## Ribonuclease Z (rnz), Bacillus subtilis [P54548]

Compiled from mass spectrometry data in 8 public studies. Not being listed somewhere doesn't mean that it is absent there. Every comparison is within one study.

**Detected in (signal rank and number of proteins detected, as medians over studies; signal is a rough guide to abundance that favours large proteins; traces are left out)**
cultured cells	no. 900 of 1700 (3 studies, 890 to 1200)
spores and germinating cells	no. 1000 of 1500 (1 study)
spores	no. 1200 of 1800 (1 study)
pellicle biofilm	no. 1400 of 2500 (1 study)

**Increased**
20 h vs 8 h of biofilm growth, in pellicle biofilm of Bacillus subtilis NCIB 3610: 1.6x (n=3)
32 h vs 8 h of biofilm growth, in pellicle biofilm of Bacillus subtilis NCIB 3610: 1.6x (n=3)

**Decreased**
subtilin-induced IsaA production (2 h) vs non-induced, in crude membrane fraction of Bacillus subtilis 168 carrying pRAG3::isaA grown in LB medium: quantified only in non-induced (n=3)
3% ethanol (60 min) vs untreated, in Bacillus subtilis PY79 wild-type cells: 1.7x (n=3)